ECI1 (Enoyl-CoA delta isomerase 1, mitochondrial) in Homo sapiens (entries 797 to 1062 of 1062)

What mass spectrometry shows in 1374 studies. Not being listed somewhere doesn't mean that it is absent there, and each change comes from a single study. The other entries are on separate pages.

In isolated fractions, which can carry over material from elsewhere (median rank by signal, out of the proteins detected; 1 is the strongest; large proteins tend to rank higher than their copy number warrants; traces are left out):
• fibroblasts, mitochondria-enriched membranes	#440 of 3100 (1 study)
• liver, S9 fraction	#240 of 850 (1 study)
• HEK293F cells, cytoplasm	#640 of 5700 (1 study)
• primary hepatocytes, culture medium	#250 of 870 (1 study)
• MCF-7 cells, extracellular vesicles	#390 of 2100 (1 study)
• U2OS cells, mitochondria	#400 of 2100 (1 study)
• induced pluripotent stem cells, mitochondria-enriched membranes	#500 of 3300 (1 study)
• K562 cells, mitochondria	#490 of 3100 (1 study)
• kidney organoids, cellular fraction	#650 of 4100 (1 study)
• MIA PaCa-2 cells, soluble fraction	#460 of 2000 (1 study)
• HD-MB03 cells, nucleus	#480 of 2200 (1 study)
• LAPC-4 cells, extracellular vesicles	#780 of 5600 (1 study)
• SH-SY5Y cells, mitochondria	#580 of 3000 (1 study)
• SiHa cells, cytoplasm	#500 of 2200 (1 study)
• THP-1 cells, culture medium	#480 of 2000 (1 study)
• retina, RIPA buffer extract	#750 of 4600 (1 study)
• BxPC-3 cells, culture medium	#560 of 2600 (1 study)
• AMO-1 cells, cell surface	#660 of 3400 (1 study)
• MOLM-13 cells, mitochondria	#530 of 2100 (1 study)
• myeloma plasma cells, cell surface	#520 of 2000 (1 study)
• HCT116 cells, cytoplasm	#680 of 3200 (1 study)
• RPMI 8226 cells, cell surface	#700 of 3400 (1 study)
• MM.1S cells, cell surface	#660 of 2900 (1 study)
• engineered vascular tissue, soluble extract	#1100 of 8100 (1 study)
• SW480 cells, culture medium	#890 of 5100 (1 study)
• DOK cells, migrasomes	#620 of 2300 (1 study)
• lung, soluble fraction	#620 of 2300 (1 study)
• umbilical vein endothelial cells, mitochondria	#740 of 2900 (1 study)
• kidney organoids, extracellular matrix	#830 of 3500 (1 study)
• HCT116 cells, culture medium	#720 of 2500 (1 study)
• umbilical vein endothelial cells, mitochondria (Homo sapiens with Acinetobacter baumannii)	#760 of 2600 (1 study)
• glioblastoma cells, mitochondria-associated membranes	#1400 of 7500 (1 study)
• HEK293 cells, soluble fraction	#1000 of 4300 (1 study)
• BLaER1 cells, chromatin	#1100 of 4800 (1 study)
• 16HBE14o- cells, microvesicles	#1000 of 3800 (1 study)
• spinal cord, synaptoneurosomes	#1300 of 5500 (1 study)
• pancreatic cancer cell lines, cell surface	#1100 of 3600 (1 study)
• BEAS-2B cells, cytoplasm	#1100 of 3800 (1 study)
• LS1034 cells, culture medium	#1400 of 5700 (1 study)
• foreskin fibroblasts, cytoplasm	#1400 of 5900 (1 study)
• angular gyrus, sarkosyl-insoluble fraction	#2100 of 7500 (1 study)

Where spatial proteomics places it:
• mitochondrion	U2OS cells, NCI-H1975 cells, NCI-H2009 cells, Flp-In 293 cells, MRC-5 cells, fibroblasts, HFFF2 cells, liver, HEK293 cells, SGBS adipocytes, THP-1 cells, iPSC-CMs, CFBE41o- cells, A549 cells

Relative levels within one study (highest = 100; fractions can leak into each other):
• endometrium cancer cell lines 100, ovary cancer cell lines 97, esophagus cancer cell lines 78, kidney cancer cell lines 74, down to skin cancer cell lines 36
• SK-BR-3 cells 100, MCF7 cells 90, HCC70 cells 90, HCC1937 cells 81, down to BT-549 cells 57
• hepatocytes 100, Kupffer cells 12, hepatic stellate cells 3, liver sinusoidal endothelial cells 1
• HT-29 cells 100, induced pluripotent stem cells 52, RKO cells 46
• embryoid bodies 100, embryonic stem cells 76, foreskin fibroblasts 57
• HL-60 cells 100, RS4;11 cells 74, ML-2 cells 65, ME-1 cells 57, down to NB4 cells 18
• TMD5 cells 100, LC4-1 cells 99, MHH-CALL-4 cells 96, REH cells 94, down to A3 cells 16
• TT cells 100, KYSE-270 cells 21, SU.86.86 cells 20, COR-L24 cells 5
• AsPC-1 cells 100, Hs 766T cells 34, PL45 cells 18, MIA PaCa-2 cells 16
• 2102Ep cells 100, embryonic stem cells 97, foreskin fibroblasts 42
• NUGC cells 100, HFE cells 13, MKN cells 8
• induced pluripotent stem cells 100, iPSC-derived endothelial cells 62, HUVEC 25
• CAL-33 cells 100, HEK293T cells 32, SK-N-AS cells 26
• HCT116 cells 100, HEK293T cells 63, U2OS cells 57, RPE1 cells 27
• HepG2 cells 100, Hep3B cells 62, HuH-1 cells 56, PLC/PRF/5 cells 45, down to HLE cells 21
• K562 cells 100, MCF7 cells 50, NCI-H2030 cells 40, A431 cells 30, down to SK-MEL-147 cells 13
• AsPC-1 cells 100, HPAC cells 45, PANC-1 cells 33, SW1990 cells 28, down to Panc 10.05 cells 19
• LNCaP cells 100, HepG2 cells 96, GAMG cells 30, MCF7 cells 22, down to Jurkat cells 1
• HepG2 cells 100, Hep3B cells 62, HuH-1 cells 57, PLC/PRF/5 cells 45, down to HLE cells 21
• astrocytes membranes 100, GIN31 cells membranes 57, GIN8 cells membranes 53, GIN28 cells membranes 48
• PANC-1 cells 100, PANC-1 and stellate cell co-culture 82
• KURAMOCHI cells 100, NIH:OVCAR-3 cells 68, OVSAHO cells 65, SK-OV-3 cells 59, down to ES-2 cells 6
• bone marrow reticulocytes 100
• fractions of neural stem cells: cytosol 100, whole 88, nucleus 28
• MCF10A cells 100, BT-549 cells 22, MDA-MB-231 cells 19
• fractions of HEK293T cells: whole 100, REEP5-positive ER membrane vesicles 51, microsomes 43
• fractions of HEK293T cells: whole 100, SEC61b-positive ER membrane vesicles 64, microsomes 32
• fractions of MDA-MB-231 cells: motile vesicles 100, blebbisomes 54, large extracellular vesicles 22, small extracellular vesicles 1

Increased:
• human 22Rv1 prostate cancer cells vs human RWPE-1 benign prostate epithelial cells | 22Rv1 prostate cancer cells vs benign RWPE-1 cells, both in MEM | 1.6x (n=3)
• human A549 lung adenocarcinoma cells pre-treated with interferon alpha | RTCB knockout vs non-targeting control, both pre-treated with interferon alpha | 1.8x (n=4)
• human A549 lung adenocarcinoma cells | dexamethasone (1 µM, 48 h) vs untreated | 1.5x (n=4)
• sorted CD14++CD16- classical blood monocytes of adults | ARDS vs healthy control | 6.1x (n=4)
• surgically resected breast tissue from patients with triple-negative breast cancer | triple-negative breast tumor vs matched adjacent non-tumor tissue | 1.7x (n=9)
• human clear cell renal cell carcinoma (ccRCC) cell line cells | STBD1 siRNA knockdown vs control siRNA | 1.5x (n=3)
• chronically stimulated human primary CD8+ T cells expanded in culture | TWS119 (7 µmol/L) vs DMSO | 1.5x (n=3)
• human CHLA-25 Ewing sarcoma cells with doxycycline-inducible EWSR1-ERG shRNA | doxycycline-induced EWSR1-ERG knockdown vs untreated | 2x (n=3)
• cultured human cells | STM METTL3 inhibitor vs DMSO | 1.4x (n=4)
• human neocortex-derived neuroepithelial stem cell cultures | 30 days of differentiation vs undifferentiated stem cells | 2.3x (n=3)
• human neocortex-derived neuroepithelial stem cell cultures | 60 days of differentiation vs undifferentiated stem cells | 2.7x (n=3)
• human neocortex-derived neuroepithelial stem cell cultures | 90 days of differentiation vs undifferentiated stem cells | 3.3x (n=3)
• human neocortex-derived neuroepithelial stem cell cultures | 120 days of differentiation vs undifferentiated stem cells | 3.1x (n=2)
• adipocytes differentiated in culture from stromal vascular fraction cells of human subcutaneous adipose tissue | rosiglitazone vs solvent control | 2.4x (n=7)
• conditioned medium of human DiFi colorectal cancer cells | 3D bioreactor vs 2D plate culture, exomeres | 9.2x (n=3)
• embryoid bodies differentiated from human hi12 iPSCs vs human hi12 induced pluripotent stem cells | embryoid bodies vs iPSCs | 1.3x (n=3)
• human EW-3 Ewing sarcoma cells with doxycycline-inducible EWSR1-ERG shRNA | doxycycline-induced EWSR1-ERG knockdown vs untreated | 1.5x (n=3)
• human HaCaT keratinocyte cell line | conditioned medium from UVA-irradiated NHEK vs from non-irradiated NHEK | 1.5x (n=7)
• human HAP1 cells | NUP58 hypomorphic mutant clones vs empty vector control, both early passage | 1.3x (n=3)
• human HCT116 colorectal cancer cells | miR-497-5p mimic vs negative control mimic | 1.6x (n=3)
• left ventricular heart tissue of humans | Barth syndrome vs non-failing donors | 1.5x (n=13)
• human HEK293 cells | MRPS27 knockout vs wild type | 1.7x (n=4)
• human HEK293T cells | MG132 vs DMSO in cysteine-free medium | 1.6x (n=4)
• human hematopoietic stem cells cultured ex vivo | day 11 vs day 7 of culture | 1.7x (n=4)
• human induced pluripotent stem cells undergoing hepatogenic differentiation | day 12 of hepatogenic differentiation vs day 0 undifferentiated | 1.7x (n=4)
• human induced pluripotent stem cells undergoing hepatogenic differentiation | day 12 of HC3X differentiation vs day 0 undifferentiated | 3.3x (n=4)
• human induced pluripotent stem cells undergoing hepatogenic differentiation | day 20 of HC3X differentiation vs day 0 undifferentiated | 4x (n=4)
• human HMC3 microglial cells | narciclasine (24 h) vs DMSO | 2.3x (n=3)
• human HMC3 microglial cells | Torin2 (24 h) vs DMSO | 2.6x (n=3)
• human HT-1080 fibrosarcoma cells | miR-940 overexpression vs control pre-miR transfection | 1.5x (n=4)
• human HT29 colorectal cancer cells | PHD2 and GSTP1 double knockout vs control | 1.7x (n=3)
• human Huh7.5 hepatoma cells transduced with lentivirus | dengue virus 2 infection vs mock, in empty-vector control cells | 1.6x (n=5)
• human imBMEP-A immortalized bone marrow erythroid progenitor cells | day 7 vs day 0 of differentiation | 2.2x (n=8)
• NP-40-insoluble fraction of human IMR90 lung fibroblasts | replicative senescent vs proliferative | 2.2x (n=4)
• NP-40-insoluble fraction of human IMR90 lung fibroblasts | replicative senescent vs proliferative, both ATP-supplemented | 1.8x (n=4)
• proliferative early-passage human IMR90 lung fibroblasts | serum starvation (0.01% FBS, 1 day) vs complete medium | 2x (n=3)
• induced hepatocytes differentiated from human iPSCs in culture vs human induced pluripotent stem cells | induced hepatocytes vs iPSCs, both control | 3.6x (n=5)
• human hiPSC-derived Ngn2-induced neurons vs human hiPSCs | Ngn2-induced neurons (18 days) vs hiPSCs | 2.1x (n=2)
• H9 human embryonic stem cells differentiating into induced neurons by NGN2 induction | day 4 vs day 0 of neuronal differentiation | 1.7x (n=2)
• H9 human embryonic stem cells differentiating into induced neurons by NGN2 induction | day 6 vs day 0 of neuronal differentiation | 2.2x (n=2)
• H9 human embryonic stem cells differentiating into induced neurons by NGN2 induction | day 8 vs day 0 of neuronal differentiation | 2.5x (n=2)
• H9 human embryonic stem cells differentiating into induced neurons by NGN2 induction | day 10 vs day 0 of neuronal differentiation | 2.6x (n=2)
• H9 human embryonic stem cells differentiating into induced neurons by NGN2 induction | day 12 vs day 0 of neuronal differentiation | 2.4x (n=2)
• human iPSC-derived cells carrying doxycycline-inducible NGN2, cultured feeder-free | day 7 of neuronal induction vs undifferentiated iPSCs | 1.5x (n=3)
• human iPSC-derived cells carrying doxycycline-inducible NGN2, cultured feeder-free | day 14 of neuronal induction vs undifferentiated iPSCs | 1.8x (n=3)
• human iPSC-derived cardiomyocytes | day 60 vs day 5 of maturation, wild type | 5.2x (n=3)
• human iPSC-derived cardiomyocytes | day 60 vs day 5 of maturation, cTnC D65A mutant | 3.6x (n=3)
• human KOLF2.1J iPSCs differentiated into neurons in culture | day 3 of neuronal differentiation vs undifferentiated iPSCs | 1.7x (n=5)
• human KOLF2.1J iPSCs differentiated into neurons in culture | day 7 of neuronal differentiation vs undifferentiated iPSCs | 1.9x (n=5)
• human KOLF2.1J iPSCs differentiated into neurons in culture | day 10 of neuronal differentiation vs undifferentiated iPSCs | 2.4x (n=5)
• human KOLF2.1J iPSCs differentiated into neurons in culture | day 14 of neuronal differentiation vs undifferentiated iPSCs | 2.1x (n=5); this study has 2 more such comparisons
• human Ff-I01 iPSCs differentiated into hepatocyte-like cells in 2D culture | day 7 of differentiation vs day 0 iPSCs | 2.2x (n=3)
• human Ff-I01 iPSCs differentiated into hepatocyte-like cells in 2D culture | day 9 of differentiation vs day 0 iPSCs | 2.4x (n=3)
• human Ff-I01 iPSCs differentiated into hepatocyte-like cells in 2D culture | day 11 of differentiation vs day 0 iPSCs | 3.1x (n=3)
• human Ff-I01 iPSCs differentiated into hepatocyte-like cells in 2D culture | day 13 of differentiation vs day 0 iPSCs | 4.8x (n=3); this study has 2 more such comparisons
• human jejunal enteroids derived from adult stem cells | apical-out suspension culture vs Matrigel culture, both in differentiation medium for 6 days | 1.5x (n=4)
• human K562 cells with SNORD127 gene inactivated | PMA vs untreated, in SNORD127-inactivated cells | 2.2x (n=3)
• human K562 cells with SNORD98 gene inactivated | PMA vs untreated, in SNORD98-inactivated cells | 2x (n=4)
• human K562 cells with SNORD91A gene inactivated | PMA vs untreated, in SNORD91A-inactivated cells | 1.9x (n=4)
• immortalized human KM155C25 skeletal muscle satellite cells | differentiation day 1 (24 h) vs proliferating myoblasts (day -1) | 1.4x (n=3)
• immortalized human KM155C25 skeletal muscle satellite cells | differentiation day 2 (48 h) vs proliferating myoblasts (day -1) | 1.4x (n=3)
• immortalized human KM155C25 skeletal muscle satellite cells | differentiation day 3 (72 h) vs proliferating myoblasts (day -1) | 1.4x (n=3)
• immortalized human KM155C25 skeletal muscle satellite cells | differentiation day 4 (96 h) vs proliferating myoblasts (day -1) | 1.5x (n=3)
• human LNCaP prostate cancer cells vs human RWPE-1 benign prostate epithelial cells | LNCaP prostate cancer cells vs benign RWPE-1 cells, both in MEM | 3.7x (n=3)
• human MDA-MB-231 breast cancer cells | palbociclib (7 days) vs DMSO, in serum-containing medium | 1.6x (n=2)
• human MDA-MB-231 breast cancer cells | palbociclib (7 days) vs DMSO, serum-free medium for the last 24 h | 1.5x (n=3)
• serum-free culture medium of human MDA-MB-231 breast cancer cells | palbociclib (7 days) vs DMSO | 1.3x (n=3)
• human MDA-MB-231 breast cancer cells | 500 nM HSND80 (24 h) vs DMSO | 2x (n=4)
• human MDA-MB-231 breast cancer cells | WEHI-092 (6 h) vs DMSO | 1.6x (n=5)
• WHO grade I meningioma tumour tissue from patients | formalin-fixed paraffin-embedded vs fresh frozen preservation | 2x (n=8)
• human MHH-ES-1 Ewing sarcoma cells with doxycycline-inducible EWSR1-FLI1 shRNA | doxycycline-induced EWSR1-FLI1 knockdown vs untreated | 1.7x (n=3)
• human MIA PaCa-2 pancreatic cancer cells | JPH203 vs untreated | 1.5x (n=3)
• human MM.1S multiple myeloma cells | E14 (1 µM, 18 h) vs DMSO | 2.7x (n=4)
• human MOLM-14 acute myeloid leukemia cells | 100 nM crenolanib vs DMSO control | 1.4x (n=3)
• human MOLM-14 acute myeloid leukemia cells | crenolanib plus HPI-1 combination vs DMSO control | 1.3x (n=3)
• human primary myoblasts from quadriceps muscle | Zika virus Pf13 (48 h) vs mock-infected | quantified only in Pf13 48 h (n=3)
• immortalized human skeletal muscle cells (7304.1 line) in differentiation medium vs immortalized human skeletal muscle cells (7304.1 line) in proliferation medium | differentiation medium vs proliferation medium | 1.6x (n=3)
• 3D neural stem cell spheroids derived from human SBAD2 iPSCs by neural induction vs human SBAD2 induced pluripotent stem cells | day 21 neural stem cells vs day 0 iPSCs | 1.8x (n=5)
• human OMM2.5 uveal melanoma cells expressing Cas9 with a doxycycline-inducible CDS2 sgRNA | doxycycline-induced CDS2 knockout vs DMSO vehicle | 1.4x (n=3)
• pancreatic cells differentiated in vitro from human embryonic stem cell line HUES8 | day 59 duct-like organoids vs day 13 pancreatic progenitors | 1.4x (n=3)
• human PaTu-8902 pancreatic cancer cells | 500 nM brequinar (7 days) vs DMSO | 1.3x (n=3)
• human PaTu-8988T pancreatic cancer cells | 5 uM brequinar (24 h) vs DMSO | 1.4x (n=3)
• human PC-3 prostate cancer cells | long-term zinc treatment vs untreated | 1.6x (n=3)
• human ReNcell neural stem cells differentiated into neurons | day 8 vs day 0 of neuronal induction, 3D culture | 1.3x (n=2)
• in vitro differentiated human SGBS adipocytes | 10 µM TBBPA vs DMSO (8 days) | 1.7x (n=4)
• human SH-SY5Y neuroblastoma cells | differentiated vs undifferentiated, wild type | 3x (n=3)
• human SH-SY5Y neuroblastoma cells | retinoic acid in 10% FBS for 6 days vs undifferentiated | 2.1x (n=3)
• human SH-SY5Y neuroblastoma cells | retinoic acid then retinoic acid plus TPA in 10% FBS for 6 days vs undifferentiated | 1.9x (n=3)
• human SH-SY5Y neuroblastoma cells | retinoic acid in 3% FBS for 6 days vs undifferentiated | 1.9x (n=3)
• human SH-SY5Y neuroblastoma cells | retinoic acid then retinoic acid plus TPA in 3% FBS for 6 days vs undifferentiated | 1.7x (n=3)
• human SH-SY5Y neuroblastoma cells | differentiation for 10 days vs undifferentiated, wild type | 2.4x (n=3)
• human pluripotent stem cells differentiating into cerebral organoids | 8 days vs 0 min of differentiation | 1.4x (n=4)
• human SW620 colorectal adenocarcinoma cells vs human SW480 colorectal adenocarcinoma cells | SW620 vs SW480 cells | 1.6x (n=3)
• post-mortem middle temporal lobe grey matter from human donors | early-onset Alzheimer's disease vs age-matched cognitively unimpaired younger controls | 1.6x (n=11)
• human THP-1 cells | Semliki Forest virus infection vs mock | 1.8x (n=4)
• PMA-differentiated human THP-1 macrophages | MVA infection (12 h) vs mock-infected (12 h) | 1.7x (n=2)
• PMA-differentiated human THP-1 macrophages | MVA infection with cytosine arabinoside (12 h) vs mock-infected (12 h) | 1.7x (n=2)
• PMA-differentiated human THP-1 macrophages | heat-inactivated MVA (12 h) vs mock-infected (12 h) | 1.3x (n=2)
• PMA-differentiated human THP-1 macrophages vs human THP-1 cells | PMA-differentiated M0 macrophages vs undifferentiated THP-1 monocytes | 2.1x (n=3)
• chromatin fraction of human U2OS cells | H2O2 (60 min) vs untreated | 3.8x (n=4)
• human U937 promonocytic cells | DON vs untreated | 1.4x (n=3)
• human U937 promonocytic cells | DON plus prostratin vs untreated | 1.6x (n=3)
• human WERI-RB1 retinoblastoma cells | etoposide-resistant WERI-ETOR vs parental WERI-RB1 | 1.9x (n=5)

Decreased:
• primary B cells isolated from human peripheral blood and cultured | EBV infection (2 days) vs uninfected | 1.9x (n=3)
• primary B cells isolated from human peripheral blood and cultured | EBV infection (4 days) vs uninfected | 4.2x (n=3)
• primary B cells isolated from human peripheral blood and cultured | EBV infection (7 days) vs uninfected | 5.5x (n=3)
• primary B cells isolated from human peripheral blood and cultured | EBV infection (14 days) vs uninfected | 5.1x (n=3)
• primary B cells isolated from human peripheral blood and cultured | EBV infection (28 days) vs uninfected | 3.4x (n=3)
• large extracellular vesicles isolated from blood plasma of healthy adults | 7 days storage vs immediate processing, citrate tube | quantified only in Citrate 0 d (n=3)
• human BT-549 breast cancer cells vs human MCF-10A breast epithelial cells | BT-549 triple-negative breast cancer cells vs non-tumorigenic MCF-10A cells | 4.4x (n=9)
• engineered cardiac microtissues from human embryonic stem cell-derived cardiomyocytes and fibroblasts | hESC-macrophage engraftment vs no macrophages, day 14 | 1.6x (n=9)
• colorectal carcinoma tissue vs colorectal adenoma tissue | colorectal cancer vs adenoma | 1.7x (n=30)
• human HAP1 cells | USP18 knockout vs wild type, both treated with IFN | 1.5x (n=3)
• human HCT116 colorectal cancer cells | BRG1 knockout after 8 months vs early time point | 1.5x (n=2)
• human HEK293 Flp-In T-REx cells | ATP5MG-tFT expression vs no fusion protein | 1.5x (n=4)
• human HEK293 Flp-In T-REx cells | ATP5MG-tFT vs ILE-Deg-tFT expression | 1.7x (n=4)
• human HEK293T cells | MLN4924 vs DMSO in complete medium | 2.2x (n=4)
• hepatic progenitor cells (day 9 of differentiation) derived from human embryonic stem cells | HNF4A DNA-binding domain deletion vs wild type, at day 9 | 2.7x (n=4)
• immature hepatocytes (day 16 of differentiation) derived from human embryonic stem cells | HNF4A DNA-binding domain deletion vs wild type, at day 16 | 1.5x (n=4)
• laser-microdissected inner epidermis (excluding stratum corneum) of human skin biopsies | lesional psoriasis skin vs healthy control skin | 1.6x (n=8)
• human induced pluripotent stem cells differentiated into keratinocytes in culture | passage 0 vs day 17 of differentiation | 2.4x (n=5)
• human K029A melanoma cells | chronic BRAF-inhibitor resistant vs parental, both DMSO-treated | 1.6x (n=3)
• lysosomes isolated by Lyso-IP from human K562 CRISPRi cells (total lysosomal extract) | MYLIP knockdown vs non-targeting control | 1.5x (n=3)
• formalin-fixed paraffin-embedded kidney explant tissue from humans | diabetic kidney disease vs non-diseased kidney | 1.5x (n=5)
• kidney organoids differentiated from human induced pluripotent stem cells | day 34 vs day 22 of differentiation | 2x (n=3)
• liver tissue from patients with hepatocellular carcinoma | hepatocellular carcinoma tumor vs adjacent non-tumor tissue | 2.5x (n=124)
• liver tissue of hepatocellular carcinoma patients | hepatocellular carcinoma tumor vs matched adjacent non-tumor tissue | 2.7x (n=8)
• formalin-fixed paraffin-embedded liver tissue from patients with hepatocellular carcinoma | lymphocyte-rich hepatocellular carcinoma vs adjacent normal tissue | 1.7x (n=13)
• RIPA-soluble protein fraction of human liver tissue | severe alcohol-related hepatitis vs healthy liver | 1.9x (n=11)
• primary non-small cell lung tumours from patients | squamous cell carcinoma vs adenocarcinoma | 1.6x (n=24)
• human MCF-7 breast cancer cells | FGF2 (24 h) vs control | 1.5x (n=3)
• human MDA-MB-231 triple-negative breast cancer cells | TR-57 (150 nM, 48 h) vs DMSO vehicle | 2.5x (n=11)
• human MDA-MB-231 breast cancer cells vs human MCF-10A breast epithelial cells | MDA-MB-231 triple-negative breast cancer cells vs non-tumorigenic MCF-10A cells | 5.1x (n=9)
• formalin-fixed paraffin-embedded pancreas tissue from people | pancreatoblastoma vs normal | 1.9x (n=9)
• formalin-fixed paraffin-embedded pancreas tissue from people | pancreatic ductal adenocarcinoma vs normal | 2.4x (n=9)
• human PC3 prostate cancer cells vs human RWPE-1 benign prostate epithelial cells | PC3 prostate cancer cells vs benign RWPE-1 cells, both in MEM | 1.9x (n=3)
• human PSN1 pancreatic cancer cells | JNJ-64619178 plus indisulam (96 h) vs DMSO | 1.8x (n=8)
• human RD embryonal rhabdomyosarcoma cells | STAU1 knockdown vs control | 1.6x (n=3)
• human induced pluripotent stem cell-derived retinal pigment epithelium monolayers | 48 h after enzymatic dissociation vs undissociated monolayer | 1.5x (n=3)
• human RPE1 cells arrested in G1 with palbociclib | palbociclib alone (enlarged) vs palbociclib plus Torin1 for 6 days | 1.5x (n=3)
• sonicate fluid from arthroplasty components removed at revision surgery from people | periprosthetic joint infection vs non-infectious arthroplasty failure | 1.7x (n=24)
• intact dorsal forebrain-enriched telencephalic organoids grown from human H9 embryonic stem cells | day 90 vs day 60 | 1.3x (n=3)
• formalin-fixed paraffin-embedded testis biopsies from men with azoospermia | Sertoli cell only syndrome vs obstructive azoospermia with normal spermatogenesis | 2x (n=9)
• culture supernatant of human THP-1 cells | TNF plus cycloheximide (24 h) vs before treatment | 1.5x (n=4)
• visceral abdominal adipose tissue of adults | severe obesity vs non-obese controls | 1.8x (n=16)

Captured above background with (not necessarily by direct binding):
• neutravidin pull-downs of clicked probe-labeled proteins from human epithelial cancer cells | x-alk-IAA probe with UV vs DMSO vehicle | 2.4x (n=4)
• streptavidin pull-downs of probe-labelled HEK293 cell lysate | alkyne probe ABP865 pull-down vs DMSO | 3.4x (n=3)
• antibody-guided proximity-labeling pull-downs from human HEK293T cells | anti-SSBP1 antibody vs control IgG | 11x (n=3)
• click chemistry streptavidin pull-downs (hydroxylamine eluted) from human HEK293T cells | alk-16 labelling vs DMSO, both hydroxylamine eluted | 3.6x (n=3)
• streptavidin pull-downs of biotinylated proteins from human HEK293T cells transiently expressing APEX2 fusion proteins | GPER1-APEX2 proximity labelling vs APEX2-NES control | quantified only in GPER1-APEX2 (n=3)
• streptavidin pull-downs of biotinylated proteins from human HEK293T cells transiently expressing APEX2 fusion proteins | GPER1-APEX2 with estradiol vs APEX2-NES control | quantified only in GPER1-APEX2 + E2 (n=3)
• streptavidin pull-downs from methanol-fixed human HEK293T cells expressing profilin 1 variants, labelled in trans with antibody-APEX2 | SunTag-tagged PFN1 C71G vs untagged PFN1 C71G | 2.4x (n=3)
• anti-His pull-downs from human HEK293T Flp-In T-REx cells after DSP cross-linking and digitonin lysis | AFG3L2-His pull-down vs cells without His-tagged bait | 3x (n=4)
• anti-His pull-downs from human HEK293T Flp-In T-REx cells after DSP cross-linking and digitonin lysis | AFG3L2 E408Q-His pull-down vs cells without His-tagged bait | 2.8x (n=4)
• nucleic acid affinity pull-downs from lysates of human THP-1 cells | poly(I:C) vs poly(C) | 5.9x (n=4)

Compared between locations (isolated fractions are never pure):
• Homo sapiens | embryonal carcinoma cells vs foreskin fibroblasts | 2.2x higher (n=3)
• Homo sapiens A549 cells | late vs early endosomes, infected without amphotericin B | 1.6x higher (n=3)
• extracellular vesicles isolated by density gradient from postmortem brain tissue of individuals with Alzheimer's disease | density fraction 4 (endo-lysosomal-enriched EVs) vs fraction 1 (plasma membrane-enriched EVs) | 1.7x lower (n=8)
• extracellular vesicles isolated by density gradient from postmortem brain tissue of individuals with Alzheimer's disease | density fraction 7 (mitochondria-enriched EVs) vs fraction 4 (endo-lysosomal-enriched EVs) | 2.4x higher (n=8)
• archival FFPE triple-negative breast cancer tissue, laser-microdissected cellular neighborhoods | immune-enriched vs tumor-enriched cellular neighborhood | 2.3x lower (n=4)
• Homo sapiens CD4+ T cells | membrane/organelle fraction vs cytosol, resting cells | 3.3x higher (n=3)
• cortical brain tissue of healthy adult humans | isolated cerebral vessels vs bulk cortical tissue | 3.5x higher (n=4)
• microdissected layers of human developing neocortex | cortical plate vs ventricular zone | 3.1x lower (n=4, technical repeats)
• Homo sapiens cultured cells | nucleus vs cytoplasm in mock-infected cells | 11x lower (n=4)
• Homo sapiens | cultured fibroblasts vs cultured keratinocytes | 2.7x lower (n=5)
• conditioned medium of human DiFi colorectal cancer cells | supermeres vs extracellular vesicle pellet, 3D culture | 2.8x higher (n=3)
• Homo sapiens | embryonic stem cells vs foreskin fibroblasts | 1.9x higher (n=3)
• Homo sapiens | fibroblastic focus vs adjacent alveoli | 2.6x lower (n=6)
• laser-capture microdissected formalin-fixed lung tissue from humans | fibroblastic foci vs IPF alveoli | 1.6x lower (n=12)
• Homo sapiens | foreskin fibroblasts vs H9 embryonic stem cells | 1.3x lower (n=3)
• Homo sapiens HEK293F cells | nuclear fraction vs cytoplasmic fraction | 7.1x lower (n=4)
• human HEK293T cells expressing cleavable epitope-tagged REEP5 | microsomes vs cell lysate | 2.4x lower (n=3)
• human HEK293T cells expressing cleavable epitope-tagged SEC61b | microsomes vs cell lysate | 3.2x lower (n=3)
• Homo sapiens | hepatic stellate cells vs hepatocytes | 32x lower (n=3)
• Homo sapiens | HepG2 cells vs PH5CH hepatocytes | 3.3x higher (n=3)
• Homo sapiens | HT-29 cells vs iPSCs | 1.9x higher (n=3)
• Homo sapiens | Huh-7 Lunet hepatoma cells vs HEK293 cells | 1.8x higher (n=4)
• Homo sapiens | HUVECs vs iPSCs | 3.9x lower (n=3)
• Homo sapiens | KURAMOCHI vs OVSAHO cells | 1.5x higher (n=6)
• Homo sapiens | KURAMOCHI vs CAOV3 cells | 2.3x higher (n=6)
• Homo sapiens | liver sinusoidal endothelial cells vs hepatocytes | 83x lower (n=3)
• Homo sapiens | MCF-7 vs HEK293 cells | 2.8x higher (n=3)
• extracellular vesicles from human MDA-MB-231 breast cancer cells | MoVes vs small EVs | 130x higher (n=3)
• human neural stem cells | nucleus vs whole cell input | 3.2x lower (n=4)
• human neural stem cells | nucleus vs cytosol | 3.6x lower (n=4)
• Homo sapiens | hSYN1::dTomato+ neurons vs SOX2::EGFP+ progenitors at day 40 | 1.5x lower (n=3)
• Homo sapiens | hSYN1::dTomato+ neurons vs SOX2::EGFP+ progenitors at day 60 | 1.7x lower (n=3)
• Homo sapiens | hSYN1::dTomato+ neurons vs SOX2::EGFP+ progenitors at day 90 | 1.5x lower (n=3)
• Homo sapiens | hSYN1::dTomato+ neurons vs SOX2::EGFP+ progenitors at day 120 | 1.4x lower (n=3)
• Homo sapiens | stroma vs tumor epithelium | 3.1x lower (n=15)
• Homo sapiens | PC3 vs 22RV1 cells, both vehicle controls in full medium | 5.6x lower (n=2)
• Homo sapiens | subacromial bursa vs supraspinatus tendon | 2.2x higher (n=7)
• human SW620 colorectal cancer cells | large extracellular vesicles vs cell lysate | 4.5x lower (n=3)
• human SW620 colorectal cancer cells | small membrane-bound remnants vs cell lysate | 4x lower (n=3)
• Homo sapiens trophectoderm stem cells | extracellular vesicles vs whole cell lysate | 3.7x lower (n=6)

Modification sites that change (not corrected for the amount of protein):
• S279 phosphorylation (P42126): human HepG2 cells | 10% serum (10 min) vs untreated | 3.5x higher (n=4)